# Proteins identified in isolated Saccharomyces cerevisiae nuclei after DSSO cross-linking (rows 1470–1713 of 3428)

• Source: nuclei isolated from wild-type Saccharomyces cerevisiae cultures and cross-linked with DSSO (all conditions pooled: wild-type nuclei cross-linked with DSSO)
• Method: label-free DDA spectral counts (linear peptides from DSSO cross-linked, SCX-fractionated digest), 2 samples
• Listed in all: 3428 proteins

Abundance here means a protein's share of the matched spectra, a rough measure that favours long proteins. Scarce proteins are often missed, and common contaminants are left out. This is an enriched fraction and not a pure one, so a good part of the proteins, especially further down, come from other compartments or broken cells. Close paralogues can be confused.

• DNA-binding protein REB1 (REB1) [0.017%, annotated in: nucleus]
• Prenylated Rab acceptor 1 (YIP3) [0.017%, annotated in: Golgi and peroxisome]
• ATP-dependent helicase ULS1 (ULS1) [0.017%, annotated in: nucleus]
• DNA polymerase epsilon subunit D (DPB4) [0.017%, annotated in: nucleus]
• Magnesium transporter ALR1 (ALR1) [0.017%, annotated in: cell membrane]
• Mannose-6-phosphate isomerase (PMI40) [0.017%, annotated in: cytoplasm]
• Heat shock transcription factor (HSF1) [0.017%, annotated in: nucleus]
• Delta-aminolevulinic acid dehydratase (HEM2) [0.017%]
• CDP-diacylglycerol--inositol 3-phosphatidyltransferase (PIS1) [0.017%, annotated in: microsome membrane and endoplasmic reticulum]
• Protein kinase C-like 1 (PKC1) [0.017%]
• Acyl-CoA-binding protein (ACB1) [0.017%]
• U3 small nucleolar ribonucleoprotein protein IMP3 (IMP3) [0.017%, annotated in: nucleus and nucleolus]
• VPS10 homolog 1 (VTH1) [0.017%, annotated in: Golgi and endosome membrane]
• Hydroxymethylglutaryl-CoA synthase (ERG13) [0.017%]
• Eukaryotic translation initiation factor 6 (TIF6) [0.017%, annotated in: cytoplasm and nucleus]
• General negative regulator of transcription subunit 5 (NOT5) [0.017%, annotated in: cytoplasm and nucleus]
• Chitin biosynthesis protein CHS5 (CHS5) [0.017%, annotated in: Golgi]
• HSP70 co-chaperone SNL1 (SNL1) [0.017%, annotated in: endoplasmic reticulum and nucleus]
• Cell division control protein 24 (CDC24) [0.017%]
• Golgi to ER traffic protein 4 (GET4) [0.017%, annotated in: cytoplasm]
• Peptidyl-prolyl cis-trans isomerase C, mitochondrial (CPR3) [0.017%, annotated in: mitochondrion]
• Histidine permease (HIP1) [0.017%, annotated in: membrane]
• Peroxisomal membrane protein PEX25 (PEX25) [0.017%, annotated in: peroxisome]
• Kinesin-like protein KIP1 (KIP1) [0.017%, annotated in: cytoplasm and cytoskeleton]
• Pre-mRNA-processing factor 17 (CDC40) [0.017%, annotated in: nucleus]
• Adenylyltransferase and sulfurtransferase UBA4 (UBA4) [0.017%, annotated in: cytoplasm and cytosol]
• LSM1-LSM7 complex subunit LSM1 (LSM1) [0.017%, annotated in: nucleus and cytoplasm]
• DNA repair protein RAD16 (RAD16) [0.017%, annotated in: nucleus]
• 2-(3-amino-3-carboxypropyl)histidine synthase subunit 1 (DPH1) [0.017%, annotated in: cytoplasm]
• Negative cofactor 2 complex subunit beta (NCB2) [0.017%, annotated in: nucleus]
• Transcriptional repressor OPI1 (OPI1) [0.017%, annotated in: endoplasmic reticulum and nucleus]
• Vacuolar protein sorting-associated protein 33 (VPS33) [0.017%, annotated in: vacuole]
• Chromatin assembly factor 1 subunit B (CAC2) [0.017%, annotated in: nucleus]
• Protein SCO2, mitochondrial (SCO2) [0.017%, annotated in: mitochondrion]
• Small ribosomal subunit protein uS14B (RPS29B) [0.017%, annotated in: cytoplasm]
• Condensin complex subunit 1 (YCS4) [0.017%, annotated in: nucleus and chromosome]
• Elongation factor 1 alpha-like protein (HBS1) [0.017%, annotated in: cytoplasm]
• Nucleoside diphosphate kinase (YNK1) [0.017%, annotated in: cytoplasm and mitochondrion]
• Reduced viability upon starvation protein 161 (RVS161) [0.017%, annotated in: cytoplasm and cytoskeleton]
• Pre-tRNA-processing protein PTA1 (PTA1) [0.016%, annotated in: nucleus]
• Protein PDC2 (PDC2) [0.016%]
• Protein CWH43 (CWH43) [0.016%, annotated in: cell membrane and endoplasmic reticulum]
• Membrane-anchored lipid-binding protein LAM1 (LAM1) [0.016%, annotated in: mitochondrion and endoplasmic reticulum]
• SWR1-complex protein 3 (SWC3) [0.016%, annotated in: nucleus]
• Mannosyltransferase KTR6 (KTR6) [0.016%, annotated in: membrane]
• Glucokinase-1 (GLK1) [0.016%]
• Serine/threonine-protein kinase KSP1 (KSP1) [0.016%, annotated in: nucleus]
• Protein OS-9 homolog (YOS9) [0.016%, annotated in: endoplasmic reticulum]
• S-adenosylmethionine permease SAM3 (SAM3) [0.016%, annotated in: membrane and endoplasmic reticulum]
• Nuclear and cytoplasmic polyadenylated RNA-binding protein PUB1 (PUB1) [0.016%, annotated in: cytoplasm and nucleus]
• Protein PAL1 (PAL1) [0.016%, annotated in: cell membrane]
• Polyadenylation factor subunit 2 (PFS2) [0.016%, annotated in: nucleus]
• Pre-mRNA-processing protein PRP40 (PRP40) [0.016%, annotated in: nucleus]
• Putative protease AXL1 (AXL1) [0.016%, annotated in: bud neck]
• Pre-mRNA-splicing factor PRP46 (PRP46) [0.016%, annotated in: cytoplasm and nucleus]
• Glycerol uptake/efflux facilitator protein (FPS1) [0.016%, annotated in: membrane]
• Kinetochore-associated protein NNF1 (NNF1) [0.016%, annotated in: nucleus and chromosome]
• Uncharacterized membrane protein TOS7 (TOS7) [0.016%, annotated in: vacuole and cell membrane]
• Exocyst complex component EXO84 (EXO84) [0.016%, annotated in: cytoplasmic vesicle and secretory vesicle]
• Membrane protein PTM1 (PTM1) [0.016%, annotated in: Golgi and early endosome membrane]
• Putative glucokinase-2 (EMI2) [0.016%, annotated in: cytoplasm]
• Maintenance of telomere capping protein 5 (MTC5) [0.016%, annotated in: vacuole]
• NGG1-interacting factor 3 (NIF3) [0.016%, annotated in: mitochondrion]
• Coatomer subunit zeta (RET3) [0.016%, annotated in: cytoplasm and Golgi]
• Protein ERP4 (ERP4) [0.016%, annotated in: endoplasmic reticulum]
• Probable oxidoreductase ENV9 (ENV9) [0.016%, annotated in: lipid droplet and membrane]
• cAMP-dependent protein kinase type 2 (TPK2) [0.016%]
• Chitin synthase 1 (CHS1) [0.016%, annotated in: cell membrane]
• DNA-directed RNA polymerase II subunit RPB11 (RPB11) [0.016%, annotated in: nucleus]
• Spindle pole component 29 (SPC29) [0.016%, annotated in: nucleus and cytoplasm]
• Nuclear distribution protein PAC1 (PAC1) [0.016%, annotated in: cytoplasm and cytoskeleton]
• Large ribosomal subunit protein uL23m (MRP20) [0.016%, annotated in: mitochondrion]
• Cys-Gly metallodipeptidase DUG1 (DUG1) [0.016%, annotated in: cytoplasm and mitochondrion]
• Broad-specificity phosphatase YOR283W (YOR283W) [0.016%, annotated in: cytoplasm and nucleus]
• 25S rRNA (uridine(2634)-N(3))-methyltransferase (BMT5) [0.016%, annotated in: nucleus and nucleolus]
• Eisosome protein SEG1 (SEG1) [0.016%, annotated in: cell membrane]
• Leucine aminopeptidase 2 (LAP2) [0.016%, annotated in: cytoplasm and nucleus]
• M-phase phosphoprotein 6 homolog (MPP6) [0.016%, annotated in: nucleus]
• Tyrosine-protein phosphatase CDC14 (CDC14) [0.016%, annotated in: nucleus and nucleolus]
• 2-(3-amino-3-carboxypropyl)histidine synthase subunit 2 (DPH2) [0.016%, annotated in: cytoplasm]
• Regulator of Ty1 transposition protein 107 (RTT107) [0.016%, annotated in: nucleus]
• RNA polymerase II transcriptional coactivator SUB1 (SUB1) [0.016%, annotated in: nucleus]
• Alcohol O-acetyltransferase 2 (ATF2) [0.016%, annotated in: lipid droplet and endoplasmic reticulum]
• Glutamine synthetase (GLN1) [0.016%, annotated in: cytoplasm]
• Putative flavin carrier protein 3 (FLC3) [0.016%, annotated in: endoplasmic reticulum]
• Transcription elongation factor S-II (DST1) [0.016%, annotated in: nucleus]
• Spindle pole body component SPC42 (SPC42) [0.016%, annotated in: nucleus and cytoplasm]
• Thioredoxin reductase 1 (TRR1) [0.016%, annotated in: cytoplasm and mitochondrion]
• Protein phosphatase 2C homolog 3 (PTC3) [0.016%, annotated in: cytoplasm and nucleus]
• Serine/threonine-protein kinase MEC1 (MEC1) [0.016%, annotated in: nucleus]
• Vacuolar aminopeptidase 1 (APE1) [0.016%, annotated in: vacuole]
• Superoxide dismutase [Mn], mitochondrial (SOD2) [0.016%, annotated in: mitochondrion]
• Large ribosomal subunit protein uL11m (MRPL19) [0.016%, annotated in: mitochondrion]
• Nucleoporin NUP57 (NUP57) [0.016%, annotated in: nucleus and nuclear pore complex]
• Argininosuccinate lyase (ARG4) [0.016%]
• Probable tubulin--tyrosine ligase PBY1 (PBY1) [0.016%, annotated in: cytoplasm and p-body]
• Protein WHI3 (WHI3) [0.016%]
• Pyridoxamine 5'-phosphate oxidase (PDX3) [0.016%, annotated in: mitochondrion]
• Serine/threonine-protein kinase YPK3 (YPK3) [0.016%, annotated in: cytoplasm]
• Quinidine resistance protein 2 (QDR2) [0.016%, annotated in: cell membrane]
• Nucleus export protein BRR6 (BRR6) [0.016%, annotated in: nucleus]
• Exocyst complex component SEC6 (SEC6) [0.016%, annotated in: cytoplasm]
• Non-classical export protein 2 (NCE102) [0.016%, annotated in: cell membrane]
• Small nuclear ribonucleoprotein-associated protein B (SMB1) [0.016%, annotated in: nucleus and cytoplasm]
• Dolichyl-diphosphooligosaccharide--protein glycosyltransferase subunit SWP1 (SWP1) [0.016%, annotated in: endoplasmic reticulum]
• Exosome complex component RRP43 (RRP43) [0.016%, annotated in: cytoplasm and nucleus]
• ER-derived vesicles protein ERV41 (ERV41) [0.016%, annotated in: endoplasmic reticulum and Golgi]
• LSM complex subunit LSM4 (LSM4) [0.016%, annotated in: nucleus and cytoplasm]
• Pyruvate decarboxylase isozyme 2 (PDC5) [0.016%, detected in 1 of 2, annotated in: cytoplasm and nucleus]
• Twinfilin-1 (TWF1) [0.016%, annotated in: cytoplasm and cytoskeleton]
• Holocytochrome-c1 synthase (CYT2) [0.016%, annotated in: mitochondrion]
• Protein NRD1 (NRD1) [0.016%, annotated in: nucleus]
• Protein ISD11 (ISD11) [0.016%, annotated in: mitochondrion]
• Small ribosomal subunit protein uS9m (MRPS9) [0.016%, annotated in: mitochondrion]
• eIF-2-alpha kinase GCN2 (GCN2) [0.016%, annotated in: cytoplasm]
• Isopentenyl-diphosphate delta-isomerase (IDI1) [0.016%, annotated in: cytoplasm]
• Pre-mRNA-processing factor 19 (PRP19) [0.015%, annotated in: nucleus]
• Inner membrane assembly complex subunit 17 (INA17) [0.015%, annotated in: mitochondrion]
• Large ribosomal subunit protein eL14A (RPL14A) [0.015%, annotated in: cytoplasm]
• Vacuolar protein sorting-associated protein 54 (VPS54) [0.015%, annotated in: Golgi and endosome membrane]
• Thiosulfate sulfurtransferase RDL2, mitochondrial (RDL2) [0.015%, annotated in: mitochondrion]
• GPI-anchor transamidase (GPI8) [0.015%, annotated in: endoplasmic reticulum]
• UBX domain-containing protein 2 (UBX2) [0.015%, annotated in: endoplasmic reticulum]
• Assembly factor CBP4 (CBP4) [0.015%, annotated in: mitochondrion]
• High mobility group protein 1 (HMO1) [0.015%, annotated in: nucleus and nucleolus]
• mRNA-capping enzyme subunit beta (CET1) [0.015%, annotated in: nucleus]
• Glucose N-acetyltransferase 1 (GNT1) [0.015%, annotated in: Golgi and vacuole]
• GTP-binding protein RHO5 (RHO5) [0.015%, annotated in: membrane and mitochondrion]
• Ubiquitin-binding protein CUE5 (CUE5) [0.015%, annotated in: cytoplasm]
• Family of serine hydrolases 1 (FSH1) [0.015%, annotated in: cytoplasm and nucleus]
• Cell cycle serine/threonine-protein kinase CDC5/MSD2 (CDC5) [0.015%, annotated in: cytoplasm and cytoskeleton]
• SED5-binding protein 3 (SFB3) [0.015%, annotated in: cytoplasm and Golgi]
• Protein HIR2 (HIR2) [0.015%, annotated in: nucleus and chromosome]
• ATPase family gene 2 protein (AFG2) [0.015%, annotated in: cytoplasm]
• Nucleoporin NUP100/NSP100 (NUP100) [0.015%, annotated in: nucleus and nuclear pore complex]
• UBX domain-containing protein 3 (UBX3) [0.015%, annotated in: cytoplasm]
• Long chronological lifespan protein 2 (LCL2) [0.015%]
• Probable dolichyl-phosphate-mannose--protein mannosyltransferase 7 (PMT7) [0.015%, annotated in: endoplasmic reticulum]
• Halotolerance protein 9 (HAL9) [0.015%, annotated in: cytoplasm and nucleus]
• Putative ATP-dependent RNA helicase ECM32 (ECM32) [0.015%, annotated in: cytoplasm]
• Endoplasmic oxidoreductin-1 (ERO1) [0.015%, annotated in: endoplasmic reticulum]
• Dynamin-related protein DNM1 (DNM1) [0.015%, annotated in: mitochondrion]
• Protein ZDS2 (ZDS2) [0.015%]
• Casein kinase II subunit beta (CKB1) [0.015%]
• Styryl dye vacuolar localization protein 3 (SVL3) [0.015%, annotated in: cytoplasm and bud]
• Monothiol glutaredoxin-7 (GRX7) [0.015%]
• Phosphatidate cytidylyltransferase (CDS1) [0.015%, annotated in: endoplasmic reticulum and cytoplasmic vesicle]
• 2-dehydropantoate 2-reductase (PAN5) [0.015%]
• Glycogen [starch] synthase isoform 2 (GSY2) [0.015%, annotated in: cytoplasm and cytosol]
• Cytochrome b-c1 complex subunit 6, mitochondrial (QCR6) [0.015%, annotated in: mitochondrion]
• tRNA (guanine-N(7)-)-methyltransferase non-catalytic subunit TRM82 (TRM82) [0.015%, annotated in: nucleus]
• Cytochrome c oxidase subunit 2 (COX2) [0.015%, annotated in: mitochondrion]
• SAGA complex subunit SPT8 (SPT8) [0.015%, annotated in: nucleus]
• Protein FMP32, mitochondrial (FMP32) [0.015%, annotated in: mitochondrion and membrane]
• MICOS subunit MIC26 (MIC26) [0.015%, annotated in: mitochondrion]
• Serine/arginine (SR)-type shuttling mRNA binding protein HRB1 (HRB1) [0.015%, annotated in: cytoplasm and nucleus]
• Vacuolar protein sorting-associated protein 35 (VPS35) [0.015%, annotated in: membrane]
• Calcium channel YVC1 (YVC1) [0.015%, annotated in: vacuole]
• Protein PSP1 (PSP1) [0.015%, annotated in: cytoplasm and mitochondrion]
• Protein PAR32 (PAR32) [0.015%, annotated in: cytoplasm]
• Protein SST2 (SST2) [0.015%]
• Threonine--tRNA ligase, mitochondrial (MST1) [0.015%, annotated in: mitochondrion]
• Mannose-1-phosphate guanyltransferase (PSA1) [0.015%, annotated in: cytoplasm]
• Nucleolar complex protein 4 (NOC4) [0.015%, annotated in: nucleus and nucleolus]
• Protein transport protein SEC1 (SEC1) [0.015%]
• Mitochondrial fission 1 protein (FIS1) [0.015%, annotated in: mitochondrion]
• Small ribosomal subunit protein uS10m (RSM10) [0.015%, annotated in: mitochondrion]
• Mitochondrial intermediate peptidase (OCT1) [0.015%, annotated in: mitochondrion]
• ADP-ribose pyrophosphatase (YSA1) [0.015%]
• Serine/threonine-protein kinase KIN4 (KIN4) [0.015%]
• Serine/threonine-protein kinase AKL1 (AKL1) [0.015%]
• Small ribosomal subunit protein uS3m (VAR1) [0.015%, annotated in: mitochondrion]
• Putative methyltransferase YMR310C (YMR310C) [0.015%, annotated in: nucleus]
• Mitochondrial hydrolase YKR070W (YKR070W) [0.015%, annotated in: mitochondrion]
• Anaphase-promoting complex subunit CDC23 (CDC23) [0.015%, annotated in: nucleus and chromosome]
• Tryptophan--tRNA ligase, mitochondrial (MSW1) [0.015%, annotated in: mitochondrion]
• Phosphatidylinositol transfer protein PDR17 (PDR17) [0.015%, annotated in: cytoplasm and microsome]
• GRASP65 homolog protein 1 (GRH1) [0.015%, annotated in: cytoplasm and Golgi]
• 56 kDa U1 small nuclear ribonucleoprotein component (SNU56) [0.015%, annotated in: nucleus]
• UDP-N-acetylglucosamine pyrophosphorylase (QRI1) [0.015%, annotated in: cytoplasm]
• Transcription factor tau 60 kDa subunit (TFC8) [0.015%, annotated in: nucleus]
• Methylthioribose-1-phosphate isomerase (MRI1) [0.015%, annotated in: cytoplasm and nucleus]
• DNA repair and recombination protein RAD54 (RAD54) [0.015%, annotated in: nucleus]
• Sister chromatid cohesion protein 2 (SCC2) [0.015%, annotated in: nucleus and chromosome]
• Regulator of ribosome biosynthesis (RRS1) [0.015%, annotated in: nucleus]
• Peroxiredoxin PRX1, mitochondrial (PRX1) [0.014%, annotated in: mitochondrion]
• Protein RER1 (RER1) [0.014%, annotated in: Golgi]
• DNA replication fork-blocking protein FOB1 (FOB1) [0.014%, annotated in: nucleus and nucleolus]
• Saccharopine dehydrogenase [NAD(+), L-lysine-forming] (LYS1) [0.014%, annotated in: peroxisome]
• Bud site selection protein 4 (BUD4) [0.014%, annotated in: bud neck]
• Small ribosomal subunit protein eS30B (RPS30B) [0.014%, annotated in: cytoplasm]
• Probable transcription factor TDA9 (TDA9) [0.014%, annotated in: nucleus]
• GTPase-activating protein SAC7 (SAC7) [0.014%, annotated in: cytoplasm and cytoskeleton]
• Phospholipid-transporting ATPase accessory subunit CRF1 (YNR048W) [0.014%, annotated in: Golgi]
• Pore and endoplasmic reticulum protein of 33 kDa (PER33) [0.014%, annotated in: endoplasmic reticulum and nucleus]
• Protein HGH1 (HGH1) [0.014%]
• Transcription factor MBP1 (MBP1) [0.014%, annotated in: nucleus]
• Alcohol O-acetyltransferase 1 (ATF1) [0.014%, annotated in: lipid droplet and endoplasmic reticulum]
• Glycerol-3-phosphate dehydrogenase [NAD(+)] 1 (GPD1) [0.014%, annotated in: cytoplasm and peroxisome]
• Uracil phosphoribosyltransferase (FUR1) [0.014%]
• Transcription initiation factor IIA subunit 2 (TOA2) [0.014%, annotated in: cytoplasm and nucleus]
• Prohibitin-1 (PHB1) [0.014%, annotated in: mitochondrion]
• SWI/SNF chromatin-remodeling complex subunit SNF5 (SNF5) [0.014%, annotated in: nucleus]
• mRNA 3'-end-processing protein YTH1 (YTH1) [0.014%, annotated in: nucleus]
• ATP synthase subunit 4, mitochondrial (ATP4) [0.014%, annotated in: mitochondrion]
• Anaphase-promoting complex subunit 1 (APC1) [0.014%, annotated in: nucleus and cytoplasm]
• Apurinic-apyrimidinic endonuclease 1 (APN1) [0.014%, annotated in: nucleus]
• Steryl acetyl hydrolase 1 (SAY1) [0.014%, annotated in: endoplasmic reticulum]
• Sterol esterase 1 (YEH1) [0.014%, annotated in: lipid droplet and membrane]
• Protein SMY2 (SMY2) [0.014%, annotated in: cytoplasm]
• Ribosome-interacting GTPase 1 (RBG1) [0.014%, annotated in: cytoplasm]
• Vacuolar ATPase assembly integral membrane protein VPH2 (VPH2) [0.014%, annotated in: endoplasmic reticulum]
• Signal peptidase complex subunit 1 (SPC1) [0.014%, annotated in: endoplasmic reticulum]
• CUE domain-containing protein CUE4 (CUE4) [0.014%, annotated in: cytoplasm and endoplasmic reticulum]
• DNA-dependent ATPase MGS1 (MGS1) [0.014%, annotated in: nucleus]
• Protein ECM21 (ECM21) [0.014%, annotated in: cytoplasm]
• Protein WHI4 (WHI4) [0.014%, annotated in: cytoplasm]
• Cytochrome B pre-mRNA-processing protein 6 (CBP6) [0.014%, annotated in: mitochondrion]
• Synaptobrevin homolog YKT6 (YKT6) [0.014%, annotated in: cell membrane]
• Guanine nucleotide exchange factor subunit RIC1 (RIC1) [0.014%, annotated in: Golgi]
• Suppressor of lethality of KEX2 GAS1 double null mutant protein 1 (SKG1) [0.014%, annotated in: cell membrane and bud membrane]
• Protein TMA23 (TMA23) [0.014%, annotated in: nucleus and nucleolus]
• Arginine biosynthesis bifunctional protein ArgJ, mitochondrial (ARG7) [0.014%, annotated in: mitochondrion]
• Uncharacterized protein ANR2 (ANR2) [0.014%, annotated in: lipid droplet]
• Putative endoplasmic reticulum mannosidase MNL2 (MNL2) [0.014%, annotated in: endoplasmic reticulum]
• Probable serine/threonine-protein kinase HSL1 (HSL1) [0.014%, annotated in: bud neck]
• Serine/threonine-protein kinase CLA4 (CLA4) [0.014%]
• Protein CSF1 (CSF1) [0.014%, annotated in: cell membrane and endoplasmic reticulum]
• Probable alpha-1,6-mannosyltransferase MNN10 (MNN10) [0.014%, annotated in: endoplasmic reticulum and Golgi]
• ATP-dependent RNA helicase MRH4, mitochondrial (MRH4) [0.014%, annotated in: mitochondrion]
• Translation machinery-associated protein 7 (TMA7) [0.014%, annotated in: cytoplasm and nucleus]
• Histone acetyltransferase ESA1 (ESA1) [0.014%]
• Protein CASP (COY1) [0.014%, annotated in: Golgi]
• Anion/proton exchange transporter GEF1 (GEF1) [0.014%, annotated in: Golgi and endosome membrane]
• RNA polymerase I-specific transcription initiation factor RRN6 (RRN6) [0.014%, annotated in: cytoplasm and nucleus]
• Vacuolar protein sorting-associated protein 64 (VPS64) [0.014%, annotated in: endoplasmic reticulum]
• Isoleucine--tRNA ligase, mitochondrial (ISM1) [0.014%, annotated in: mitochondrion]
• Vacuolar protein sorting-associated protein 53 (VPS53) [0.014%, annotated in: Golgi and endosome membrane]
• Sister chromatid cohesion protein 1 (MCD1) [0.014%, annotated in: nucleus and chromosome]
• 3',5'-cyclic-nucleotide phosphodiesterase 2 (PDE2) [0.014%]
• RNA-binding protein RMD9-like, mitochondrial (YBR238C) [0.014%, annotated in: mitochondrion]
• Bud site selection protein 6 (BUD6) [0.014%]
• Eukaryotic translation initiation factor 2 subunit beta (SUI3) [0.014%, annotated in: cytoplasm and cytosol]
• ATP-dependent DNA helicase II subunit 1 (YKU70) [0.014%, annotated in: nucleus and chromosome]